**Rattus norvegicus Phosphopantothenate--cysteine ligase (Ppcs)**

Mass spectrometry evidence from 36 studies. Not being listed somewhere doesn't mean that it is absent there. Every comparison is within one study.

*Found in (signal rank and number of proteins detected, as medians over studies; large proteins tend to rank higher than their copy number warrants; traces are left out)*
• liver; no. 1000 of 3600 (8 studies, middle half 910 to 1200)
• kidney; no. 1400 of 6200 (4 studies, 1000 to 1700)
• primary hepatocytes; no. 1200 of 2200 (1 study)
• heart left ventricle; no. 1600 of 3600 (2 studies, 1500 to 1700)
• kidney tubules; no. 2200 of 5900 (1 study)
• cerebellar white matter; no. 2000 of 4900 (1 study)
• trigeminal ganglion; no. 2000 of 4800 (1 study)
• right ventricle; no. 2200 of 5300 (1 study)
• cerebellum molecular layer; no. 2200 of 5100 (1 study)
• frontal cortex; no. 2600 of 6700 (1 study)
• hippocampus; no. 3000 of 8000 (3 studies, 2500 to 3300)
• prostate; no. 2100 of 3900 (1 study)
• left ventricle; no. 2500 of 5400 (1 study)
• heart primordium; no. 3000 of 7200 (1 study)
• right atrium; no. 2700 of 5700 (1 study)
• left atrium; no. 2700 of 5600 (1 study)
• testis; no. 2800 of 5600 (1 study)
• INS-1E cells; no. 3800 of 10000 (1 study)
• PC12 cells; no. 2400 of 3900 (1 study)
• glomerulus; no. 3100 of 6200 (1 study)
• heart; no. 2800 of 4600 (5 studies, 1400 to 3300)
• NR8383 cells; no. 3200 of 6000 (1 study)
• neurointermediate lobe of pituitary; no. 3700 of 7400 (2 studies, 3300 to 4200)
• spinal cord; no. 3900 of 6700 (2 studies, 3700 to 4000)
• primitive heart tube; no. 4400 of 7100 (1 study)

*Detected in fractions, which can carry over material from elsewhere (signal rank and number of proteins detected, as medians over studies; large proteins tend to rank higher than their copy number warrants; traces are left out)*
• INS-1E cells, cytoplasm; no. 1900 of 6800 (1 study)

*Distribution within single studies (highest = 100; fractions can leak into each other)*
• kidney 100, testis 26, skeletal muscle 21, lung 11
• fractions of INS-1E cells: cytoplasm 100, whole 37, nucleus 2

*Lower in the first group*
• bile acid diet (1% w/w, 10 days) vs control diet — colonic epithelial cells isolated from male Wistar Munich rats — 1.3x (n=5)
• Tbx18 transduction vs GFP transduction — neonatal rat ventricular myocytes in culture — 1.3x (n=5)

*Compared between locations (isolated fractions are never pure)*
• brain vs liver — Rattus norvegicus — quantified only in liver (n=3)
• cytoplasm vs total lysate — Rattus norvegicus INS-1E cells — 2x higher (n=3)
• nucleus vs total lysate — Rattus norvegicus INS-1E cells — 24x lower (n=3)
• tubules vs glomeruli, after ex vivo perifusion — Rattus norvegicus — 2.4x higher (n=3)
• lung vs kidney — Rattus norvegicus — 8.2x lower (n=4)
• right atrium vs right ventricle — heart tissue of rats — 1.7x lower (n=3)
• leg muscle vs kidney — Rattus norvegicus — 3.8x lower (n=4)
• testis vs kidney — Rattus norvegicus — 3.7x lower (n=4)
• testis vs liver — Rattus norvegicus — quantified only in liver (n=3)